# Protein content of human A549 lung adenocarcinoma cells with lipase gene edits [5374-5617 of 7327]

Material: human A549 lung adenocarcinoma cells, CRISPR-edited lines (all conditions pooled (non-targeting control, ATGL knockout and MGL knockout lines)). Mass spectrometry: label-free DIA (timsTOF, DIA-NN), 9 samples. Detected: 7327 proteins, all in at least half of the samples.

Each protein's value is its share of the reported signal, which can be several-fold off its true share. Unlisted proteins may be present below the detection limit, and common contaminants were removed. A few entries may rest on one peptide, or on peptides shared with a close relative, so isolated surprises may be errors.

5374. CYBRD1, Plasma membrane ascorbate-dependent reductase CYBRD1 [Q53TN4] | 14 ppm
5375. SAMD9, Sterile alpha motif domain-containing protein 9 [Q5K651] | 14 ppm
5376. SDR39U1, Epimerase family protein SDR39U1 [Q9NRG7] | 14 ppm
5377. SLC66A3, Solute carrier family 66 member 3 [Q8N755] | 14 ppm
5378. STBD1, Starch-binding domain-containing protein 1 [O95210] | 14 ppm
5379. APBA2, Amyloid-beta A4 precursor protein-binding family A member 2 [Q99767] | 14 ppm
5380. BAG4, BAG family molecular chaperone regulator 4 [O95429] | 14 ppm
5381. PHACTR4, Phosphatase and actin regulator 4 [Q8IZ21] | 14 ppm
5382. CCDC71L, Coiled-coil domain-containing protein 71L [Q8N9Z2] | 14 ppm
5383. ID1, DNA-binding protein inhibitor ID-1 [P41134] | 14 ppm
5384. DCBLD1, Discoidin, CUB and LCCL domain-containing protein 1 [Q8N8Z6] | 14 ppm
5385. HSP90AA4P, Putative heat shock protein HSP 90-alpha A4 [Q58FG1] | 14 ppm
5386. DCP1A, mRNA-decapping enzyme 1A [Q9NPI6] | 14 ppm
5387. VPS18, Vacuolar protein sorting-associated protein 18 homolog [Q9P253] | 14 ppm
5388. HAUS3, HAUS augmin-like complex subunit 3 [Q68CZ6] | 14 ppm
5389. RAP2C, Ras-related protein Rap-2c [Q9Y3L5] | 14 ppm
5390. PRPF38B, Pre-mRNA-splicing factor 38B [Q5VTL8] | 14 ppm
5391. RFK, Riboflavin kinase [Q969G6] | 14 ppm
5392. FN3K, Fructosamine-3-kinase [Q9H479] | 14 ppm
5393. MYO5C, Unconventional myosin-Vc [Q9NQX4] | 14 ppm
5394. RNF220, E3 ubiquitin-protein ligase RNF220 [Q5VTB9] | 14 ppm
5395. USP48, Ubiquitin carboxyl-terminal hydrolase 48 [Q86UV5] | 14 ppm
5396. GIGYF1, GRB10-interacting GYF protein 1 [O75420] | 14 ppm
5397. CPNE8, Copine-8 [Q86YQ8] | 14 ppm
5398. CAMK1, Calcium/calmodulin-dependent protein kinase type 1 [Q14012] | 13 ppm
5399. DNAJB2, DnaJ homolog subfamily B member 2 [P25686] | 13 ppm
5400. MLYCD, Malonyl-CoA decarboxylase, mitochondrial [O95822] | 13 ppm
5401. CDC37L1, Hsp90 co-chaperone Cdc37-like 1 [Q7L3B6] | 13 ppm
5402. BLOC1S5, Biogenesis of lysosome-related organelles complex 1 subunit 5 [Q8TDH9] | 13 ppm
5403. RAPH1, Ras-associated and pleckstrin homology domains-containing protein 1 [Q70E73] | 13 ppm
5404. ZNF24, Zinc finger protein 24 [P17028] | 13 ppm
5405. WRAP73, WD repeat-containing protein WRAP73 [Q9P2S5] | 13 ppm
5406. CHD9, Chromodomain-helicase-DNA-binding protein 9 [Q3L8U1] | 13 ppm
5407. BARD1, BRCA1-associated RING domain protein 1 [Q99728] | 13 ppm
5408. ADGRG1, Adhesion G-protein coupled receptor G1 [Q9Y653] | 13 ppm
5409. PMS1, PMS1 protein homolog 1 [P54277] | 13 ppm
5410. PDPK1, 3-phosphoinositide-dependent protein kinase 1 [O15530] | 13 ppm
5411. GPN1, GPN-loop GTPase 1 [Q9HCN4] | 13 ppm
5412. KIFAP3, Kinesin-associated protein 3 [Q92845] | 13 ppm
5413. XYLB, Xylulose kinase [O75191] | 13 ppm
5414. DDX60L, Probable ATP-dependent RNA helicase DDX60-like [Q5H9U9] | 13 ppm
5415. LIPA, Lysosomal acid lipase/cholesteryl ester hydrolase [P38571] | 13 ppm
5416. CLDN3, Claudin-3 [O15551] | 13 ppm
5417. TTC13, Tetratricopeptide repeat protein 13 [Q8NBP0] | 13 ppm
5418. TRPM4, Transient receptor potential cation channel subfamily M member 4 [Q8TD43] | 13 ppm
5419. TCIRG1, V-type proton ATPase 116 kDa subunit a 3 [Q13488] | 13 ppm
5420. THYN1, Thymocyte nuclear protein 1 [Q9P016] | 13 ppm
5421. PYGO2, Pygopus homolog 2 [Q9BRQ0] | 13 ppm
5422. AURKA, Aurora kinase A [O14965] | 13 ppm
5423. ATF7, Cyclic AMP-dependent transcription factor ATF-7 [P17544] | 13 ppm
5424. COQ3, Ubiquinone biosynthesis O-methyltransferase, mitochondrial [Q9NZJ6] | 13 ppm
5425. YJU2, Splicing factor YJU2 [Q9BW85] | 13 ppm
5426. GTF2H1, General transcription factor IIH subunit 1 [P32780] | 13 ppm
5427. ACTR5, Actin-related protein 5 [Q9H9F9] | 13 ppm
5428. LCMT2, tRNA wybutosine-synthesizing protein 4 [O60294] | 13 ppm
5429. NAA40, N-alpha-acetyltransferase 40 [Q86UY6] | 13 ppm
5430. CCNA2, Cyclin-A2 [P20248] | 13 ppm
5431. PLCH1, 1-phosphatidylinositol 4,5-bisphosphate phosphodiesterase eta-1 [Q4KWH8] | 13 ppm
5432. CD38, ADP-ribosyl cyclase/cyclic ADP-ribose hydrolase 1 [P28907] | 13 ppm
5433. ATG2A, Autophagy-related protein 2 homolog A [Q2TAZ0] | 13 ppm
5434. FAM241B, Protein FAM241B [Q96D05] | 13 ppm
5435. NKTR, NK-tumor recognition protein [P30414] | 13 ppm
5436. TANGO6, Transport and Golgi organization protein 6 homolog [Q9C0B7] | 13 ppm
5437. PALD1, Paladin [Q9ULE6] | 13 ppm
5438. MAP3K7, Mitogen-activated protein kinase kinase kinase 7 [O43318] | 13 ppm
5439. YPEL5, Protein yippee-like 5 [P62699] | 13 ppm
5440. TRIML2, Probable E3 ubiquitin-protein ligase TRIML2 [Q8N7C3] | 13 ppm
5441. AMD1, S-adenosylmethionine decarboxylase proenzyme [P17707] | 13 ppm
5442. CAMKMT, Calmodulin-lysine N-methyltransferase [Q7Z624] | 13 ppm
5443. CASKIN2, Caskin-2 [Q8WXE0] | 13 ppm
5444. REPIN1, DNA-binding protein REPIN1 [Q9BWE0] | 13 ppm
5445. COMMD7, COMM domain-containing protein 7 [Q86VX2] | 13 ppm
5446. TMED1, Transmembrane emp24 domain-containing protein 1 [Q13445] | 13 ppm
5447. COQ4, Ubiquinone biosynthesis protein COQ4 homolog, mitochondrial [Q9Y3A0] | 13 ppm
5448. SEMA4B, Semaphorin-4B [Q9NPR2] | 13 ppm
5449. LSM14B, Protein LSM14 homolog B [Q9BX40] | 13 ppm
5450. RTTN, Rotatin [Q86VV8] | 13 ppm
5451. TXNDC11, Thioredoxin domain-containing protein 11 [Q6PKC3] | 13 ppm
5452. RIOK3, Serine/threonine-protein kinase RIO3 [O14730] | 13 ppm
5453. CBLL1, E3 ubiquitin-protein ligase Hakai [Q75N03] | 13 ppm
5454. MRPL32, Large ribosomal subunit protein bL32m [Q9BYC8] | 13 ppm
5455. KIAA1671, Uncharacterized protein KIAA1671 [Q9BY89] | 13 ppm
5456. RPS4Y1, Small ribosomal subunit protein eS4, Y isoform 1 [P22090] | 13 ppm
5457. PIGH, Phosphatidylinositol N-acetylglucosaminyltransferase subunit H [Q14442] | 13 ppm
5458. TPRKB, EKC/KEOPS complex subunit TPRKB [Q9Y3C4] | 13 ppm
5459. MYO5B, Unconventional myosin-Vb [Q9ULV0] | 13 ppm
5460. CKS1B, Cyclin-dependent kinases regulatory subunit 1 [P61024] | 13 ppm
5461. RND3, Rho-related GTP-binding protein RhoE [P61587] | 13 ppm
5462. AP4E1, AP-4 complex subunit epsilon-1 [Q9UPM8] | 13 ppm
5463. MTERF4, Transcription termination factor 4, mitochondrial [Q7Z6M4] | 13 ppm
5464. PTPN3, Tyrosine-protein phosphatase non-receptor type 3 [P26045] | 13 ppm
5465. SLC26A2, Sulfate transporter [P50443] | 13 ppm
5466. DYRK1A, Dual specificity tyrosine-phosphorylation-regulated kinase 1A [Q13627] | 13 ppm
5467. ALG3, Dol-P-Man:Man(5)GlcNAc(2)-PP-Dol alpha-1,3-mannosyltransferase [Q92685] | 13 ppm
5468. SNAP25, Synaptosomal-associated protein 25 [P60880] | 13 ppm
5469. KLHL7, Kelch-like protein 7 [Q8IXQ5] | 13 ppm
5470. SGCD, Delta-sarcoglycan [Q92629] | 13 ppm
5471. MTCL2, Microtubule cross-linking factor 2 [O94964] | 13 ppm
5472. LTBP1, Latent-transforming growth factor beta-binding protein 1 [Q14766] | 13 ppm
5473. SLC12A9, Solute carrier family 12 member 9 [Q9BXP2] | 13 ppm
5474. IFT25, Intraflagellar transport protein 25 homolog [Q9Y547] | 13 ppm
5475. BRF1, Transcription factor IIIB 90 kDa subunit [Q92994] | 13 ppm
5476. WDR41, WD repeat-containing protein 41 [Q9HAD4] | 13 ppm
5477. INTS14, Integrator complex subunit 14 [Q96SY0] | 13 ppm
5478. ZKSCAN1, Zinc finger protein with KRAB and SCAN domains 1 [P17029] | 13 ppm
5479. ANKRD50, Ankyrin repeat domain-containing protein 50 [Q9ULJ7] | 13 ppm
5480. VPS37B, Vacuolar protein sorting-associated protein 37B [Q9H9H4] | 13 ppm
5481. PPP3R1, Calcineurin subunit B type 1 [P63098] | 13 ppm
5482. ATG13, Autophagy-related protein 13 [O75143] | 13 ppm
5483. KDM3A, Lysine-specific demethylase 3A [Q9Y4C1] | 13 ppm
5484. DGKB, Diacylglycerol kinase beta [Q9Y6T7] | 13 ppm
5485. PAPOLG, Poly(A) polymerase gamma [Q9BWT3] | 13 ppm
5486. CYBA, Cytochrome b-245 light chain [P13498] | 13 ppm
5487. AP4B1, AP-4 complex subunit beta-1 [Q9Y6B7] | 13 ppm
5488. VRK3, Serine/threonine-protein kinase VRK3 [Q8IV63] | 13 ppm
5489. SDF2, Stromal cell-derived factor 2 [Q99470] | 13 ppm
5490. ATG2B, Autophagy-related protein 2 homolog B [Q96BY7] | 13 ppm
5491. ICE1, Little elongation complex subunit 1 [Q9Y2F5] | 13 ppm
5492. TTF2, Transcription termination factor 2 [Q9UNY4] | 13 ppm
5493. RELCH, RAB11-binding protein RELCH [Q9P260] | 13 ppm
5494. TAF2, Transcription initiation factor TFIID subunit 2 [Q6P1X5] | 13 ppm
5495. RAB27A, Ras-related protein Rab-27A [P51159] | 13 ppm
5496. STK38L, Serine/threonine-protein kinase 38-like [Q9Y2H1] | 13 ppm
5497. KIAA0319L, Dyslexia-associated protein KIAA0319-like protein [Q8IZA0] | 13 ppm
5498. C19orf47, Uncharacterized protein C19orf47 [Q8N9M1] | 13 ppm
5499. NOL4L, Nucleolar protein 4-like [Q96MY1] | 13 ppm
5500. BTBD2, BTB/POZ domain-containing protein 2 [Q9BX70] | 13 ppm
5501. EXOG, Nuclease EXOG, mitochondrial [Q9Y2C4] | 13 ppm
5502. DGCR8, Microprocessor complex subunit DGCR8 [Q8WYQ5] | 13 ppm
5503. KLF16, Krueppel-like factor 16 [Q9BXK1] | 13 ppm
5504. ANKRD28, Serine/threonine-protein phosphatase 6 regulatory ankyrin repeat subunit A [O15084] | 13 ppm
5505. HIP1R, Huntingtin-interacting protein 1-related protein [O75146] | 13 ppm
5506. POLR2J, DNA-directed RNA polymerase II subunit RPB11-a [P52435] | 13 ppm
5507. RCCD1, RCC1 domain-containing protein 1 [A6NED2] | 13 ppm
5508. RNF34, E3 ubiquitin-protein ligase RNF34 [Q969K3] | 13 ppm
5509. HEATR5B, HEAT repeat-containing protein 5B [Q9P2D3] | 13 ppm
5510. NEBL, Nebulette [O76041] | 13 ppm
5511. NT5C, 5'(3')-deoxyribonucleotidase, cytosolic type [Q8TCD5] | 13 ppm
5512. FAM111B, Serine protease FAM111B [Q6SJ93] | 13 ppm
5513. ZMYND11, Zinc finger MYND domain-containing protein 11 [Q15326] | 13 ppm
5514. MFSD3, Major facilitator superfamily domain-containing protein 3 [Q96ES6] | 13 ppm
5515. SETDB1, Histone-lysine N-methyltransferase SETDB1 [Q15047] | 13 ppm
5516. OBI1, ORC ubiquitin ligase 1 [Q5W0B1] | 13 ppm
5517. IMPACT, Protein IMPACT [Q9P2X3] | 13 ppm
5518. SIRT2, NAD-dependent protein deacetylase sirtuin-2 [Q8IXJ6] | 13 ppm
5519. PTGR3, Prostaglandin reductase 3 [Q8N4Q0] | 13 ppm
5520. TRAPPC13, Trafficking protein particle complex subunit 13 [A5PLN9] | 13 ppm
5521. TMEM192, Transmembrane protein 192 [Q8IY95] | 13 ppm
5522. PI4KB, Phosphatidylinositol 4-kinase beta [Q9UBF8] | 13 ppm
5523. PHF20L1, PHD finger protein 20-like protein 1 [A8MW92] | 13 ppm
5524. DMAC2, Distal membrane-arm assembly complex protein 2 [Q9NW81] | 13 ppm
5525. TAOK2, Serine/threonine-protein kinase TAO2 [Q9UL54] | 13 ppm
5526. UNK, RING finger protein unkempt homolog [Q9C0B0] | 13 ppm
5527. F13A1, Coagulation factor XIII A chain [P00488] | 13 ppm
5528. RNASEH2B, Ribonuclease H2 subunit B [Q5TBB1] | 13 ppm
5529. SBF1, Myotubularin-related protein 5 [O95248] | 13 ppm
5530. CROT, Peroxisomal carnitine O-octanoyltransferase [Q9UKG9] | 13 ppm
5531. USP25, Ubiquitin carboxyl-terminal hydrolase 25 [Q9UHP3] | 12 ppm
5532. DNAJB14, DnaJ homolog subfamily B member 14 [Q8TBM8] | 12 ppm
5533. MUS81, Structure-specific endonuclease subunit MUS81 [Q96NY9] | 12 ppm
5534. GPAT4, Glycerol-3-phosphate acyltransferase 4 [Q86UL3] | 12 ppm
5535. AMIGO2, Amphoterin-induced protein 2 [Q86SJ2] | 12 ppm
5536. STAT2, Signal transducer and activator of transcription 2 [P52630] | 12 ppm
5537. RAB5IF, GEL complex subunit OPTI [Q9BUV8] | 12 ppm
5538. PIGO, GPI ethanolamine phosphate transferase 3, catalytic subunit [Q8TEQ8] | 12 ppm
5539. DSN1, Kinetochore-associated protein DSN1 homolog [Q9H410] | 12 ppm
5540. INTS6, Integrator complex subunit 6 [Q9UL03] | 12 ppm
5541. CNNM4, Metal transporter CNNM4 [Q6P4Q7] | 12 ppm
5542. POP5, Ribonuclease P/MRP protein subunit POP5 [Q969H6] | 12 ppm
5543. RAP1GAP2, Rap1 GTPase-activating protein 2 [Q684P5] | 12 ppm
5544. ZMYM4, Zinc finger MYM-type protein 4 [Q5VZL5] | 12 ppm
5545. TANC2, Protein TANC2 [Q9HCD6] | 12 ppm
5546. CHML, Rab proteins geranylgeranyltransferase component A 2 [P26374] | 12 ppm
5547. WDR45B, WD repeat domain phosphoinositide-interacting protein 3 [Q5MNZ6] | 12 ppm
5548. ADGRL2, Adhesion G protein-coupled receptor L2 [O95490] | 12 ppm
5549. MICALL1, MICAL-like protein 1 [Q8N3F8] | 12 ppm
5550. TOPBP1, DNA topoisomerase 2-binding protein 1 [Q92547] | 12 ppm
5551. MADD, MAP kinase-activating death domain protein [Q8WXG6] | 12 ppm
5552. MFSD6, Major facilitator superfamily domain-containing protein 6 [Q6ZSS7] | 12 ppm
5553. RBM38, RNA-binding protein 38 [Q9H0Z9] | 12 ppm
5554. USP32, Ubiquitin carboxyl-terminal hydrolase 32 [Q8NFA0] | 12 ppm
5555. EIF4EBP1, Eukaryotic translation initiation factor 4E-binding protein 1 [Q13541] | 12 ppm
5556. MICOS13, MICOS complex subunit MIC13 [Q5XKP0] | 12 ppm
5557. PEX1, Peroxisomal ATPase PEX1 [O43933] | 12 ppm
5558. ACD, Adrenocortical dysplasia protein homolog [Q96AP0] | 12 ppm
5559. MINK1, Misshapen-like kinase 1 [Q8N4C8] | 12 ppm
5560. ZNF281, Zinc finger protein 281 [Q9Y2X9] | 12 ppm
5561. METTL17, Ribosome assembly protein METTL17, mitochondrial [Q9H7H0] | 12 ppm
5562. PDE1C, Dual specificity calcium/calmodulin-dependent 3',5'-cyclic nucleotide phosphodiesterase 1C [Q14123] | 12 ppm
5563. UBTD2, Ubiquitin domain-containing protein 2 [Q8WUN7] | 12 ppm
5564. PAFAH2, Platelet-activating factor acetylhydrolase 2, cytoplasmic [Q99487] | 12 ppm
5565. GARRE1, Granule associated Rac and RHOG effector protein 1 [O15063] | 12 ppm
5566. TUT4, Terminal uridylyltransferase 4 [Q5TAX3] | 12 ppm
5567. CASP2, Caspase-2 [P42575] | 12 ppm
5568. APLP2, Amyloid beta precursor like protein 2 [Q06481] | 12 ppm
5569. POLR3K, DNA-directed RNA polymerase III subunit RPC10 [Q9Y2Y1] | 12 ppm
5570. MECR, Enoyl-[acyl-carrier-protein] reductase, mitochondrial [Q9BV79] | 12 ppm
5571. R3HCC1, R3H and coiled-coil domain-containing protein 1 [Q9Y3T6] | 12 ppm
5572. NSMCE2, E3 SUMO-protein ligase NSE2 [Q96MF7] | 12 ppm
5573. KIF18B, Kinesin-like protein KIF18B [Q86Y91] | 12 ppm
5574. R3HDM1, R3H domain-containing protein 1 [Q15032] | 12 ppm
5575. EMSY, BRCA2-interacting transcriptional repressor EMSY [Q7Z589] | 12 ppm
5576. LYRM7, Complex III assembly factor LYRM7 [Q5U5X0] | 12 ppm
5577. RAB3IL1, Guanine nucleotide exchange factor for Rab-3A [Q8TBN0] | 12 ppm
5578. SEPHS2, Selenide, water dikinase 2 [Q99611] | 12 ppm
5579. FKBPL, FK506-binding protein-like [Q9UIM3] | 12 ppm
5580. CLGN, Calmegin [O14967] | 12 ppm
5581. CYHR1 [Q6ZMK1] | 12 ppm
5582. CFAP36, Cilia- and flagella-associated protein 36 [Q96G28] | 12 ppm
5583. ATP7A, Copper-transporting ATPase 1 [Q04656] | 12 ppm
5584. IFT172, Intraflagellar transport protein 172 homolog [Q9UG01] | 12 ppm
5585. UBR1, E3 ubiquitin-protein ligase UBR1 [Q8IWV7] | 12 ppm
5586. SLC46A1, Proton-coupled folate transporter [Q96NT5] | 12 ppm
5587. ISG20L2, Interferon-stimulated 20 kDa exonuclease-like 2 [Q9H9L3] | 12 ppm
5588. SETD2, Histone-lysine N-methyltransferase SETD2 [Q9BYW2] | 12 ppm
5589. GPATCH11, G patch domain-containing protein 11 [Q8N954] | 12 ppm
5590. RALGAPA1, Ral GTPase-activating protein subunit alpha-1 [Q6GYQ0] | 12 ppm
5591. INTS15, Integrator complex subunit 15 [Q96N11] | 12 ppm
5592. TTC31, Tetratricopeptide repeat protein 31 [Q49AM3] | 12 ppm
5593. FEZ2, Fasciculation and elongation protein zeta-2 [Q9UHY8] | 12 ppm
5594. PITPNM1, Membrane-associated phosphatidylinositol transfer protein 1 [O00562] | 12 ppm
5595. GTF2H4, General transcription factor IIH subunit 4 [Q92759] | 12 ppm
5596. TCF7L2, Transcription factor 7-like 2 [Q9NQB0] | 12 ppm
5597. NSD2, Histone-lysine N-methyltransferase NSD2 [O96028] | 12 ppm
5598. MITD1, MIT domain-containing protein 1 [Q8WV92] | 12 ppm
5599. TOP3B, DNA topoisomerase 3-beta-1 [O95985] | 12 ppm
5600. MOSPD2, Motile sperm domain-containing protein 2 [Q8NHP6] | 12 ppm
5601. MYH11, Myosin-11 [P35749] | 12 ppm
5602. ADAM15, Disintegrin and metalloproteinase domain-containing protein 15 [Q13444] | 12 ppm
5603. SNX7, Sorting nexin-7 [Q9UNH6] | 12 ppm
5604. CNPY3, Protein canopy homolog 3 [Q9BT09] | 12 ppm
5605. RGPD5, RANBP2-like and GRIP domain-containing protein 5/6 [Q99666] | 12 ppm
5606. TIMM17A, Mitochondrial import inner membrane translocase subunit Tim17-A [Q99595] | 12 ppm
5607. OFD1, Centriole and centriolar satellite protein OFD1 [O75665] | 12 ppm
5608. UNC13D, Protein unc-13 homolog D [Q70J99] | 12 ppm
5609. EFNB1, Ephrin-B1 [P98172] | 12 ppm
5610. P4HTM, Transmembrane prolyl 4-hydroxylase [Q9NXG6] | 12 ppm
5611. MED30, Mediator of RNA polymerase II transcription subunit 30 [Q96HR3] | 12 ppm
5612. FBXO3, F-box only protein 3 [Q9UK99] | 12 ppm
5613. VIL1, Villin-1 [P09327] | 12 ppm
5614. HLCS, Biotin--protein ligase [P50747] | 12 ppm
5615. CKAP2, Cytoskeleton-associated protein 2 [Q8WWK9] | 12 ppm
5616. IFT56, Intraflagellar transport protein 56 [A0AVF1] | 12 ppm
5617. CDK5RAP2, CDK5 regulatory subunit-associated protein 2 [Q96SN8] | 12 ppm